# DHAR2 – Glutathione S-transferase DHAR2 in Arabidopsis thaliana

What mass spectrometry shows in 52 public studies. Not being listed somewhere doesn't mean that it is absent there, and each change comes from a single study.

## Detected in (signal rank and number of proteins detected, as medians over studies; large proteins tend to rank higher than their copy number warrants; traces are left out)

• cell suspension culture	#540 of 4800 (1 study)
• root	#620 of 4800 (7 studies, 190 to 1600)
• cultured cells	#540 of 3500 (3 studies, 400 to 870)
• leaf epidermis (Arabidopsis thaliana with Fusarium graminearum)	#780 of 3600 (1 study)
• leaf epidermis	#890 of 3700 (1 study)
• seedling	#950 of 4000 (19 studies, middle half 710 to 1200)
• seedling (Arabidopsis thaliana with Actinacidiphila cocklensis)	#740 of 2400 (1 study)
• seedling (Arabidopsis thaliana with Actinacidiphila bryophytorum)	#820 of 2400 (1 study)
• rosette	#1200 of 4600 (2 studies, 910 to 1500)
• whole plant	#1400 of 4600 (5 studies, 920 to 3000)
• leaf	#1400 of 3000 (7 studies, 730 to 1900)
• seed	#2500 of 7800 (1 study)
• shoot	#1900 of 4400 (5 studies, 680 to 2400)
• dry seed	#1500 of 2800 (1 study)
• mature pollen	#1900 of 3700 (1 study)

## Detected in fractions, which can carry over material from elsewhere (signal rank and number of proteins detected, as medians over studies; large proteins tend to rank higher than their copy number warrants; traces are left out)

• cell suspension culture, soluble fraction	#200 of 6000 (1 study)
• cultured cells, clathrin-coated vesicles	#700 of 3400 (1 study)
• hypocotyl, cytosol	#740 of 2900 (1 study)
• seed, monosomes	#1600 of 6300 (1 study)

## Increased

• YFP-AFP2 overexpression vs dwa1 dwa2 double mutant, both in dwa1 dwa2 background, in dry seeds of Arabidopsis thaliana: 3x (n=3)
• simultaneous copper and iron deficiency vs control, in rosette leaves of hydroponically grown Arabidopsis thaliana Col-0 plants: 1.8x (n=4)

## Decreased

• G. diazotrophicus PAL5 volatiles (21 days) vs no volatiles, in roots of Arabidopsis thaliana seedlings: 1.6x (n=3)
• var1-1 mutant vs wild type, under cold stress at 12 °C, in whole Arabidopsis thaliana plants: 3.9x (n=3)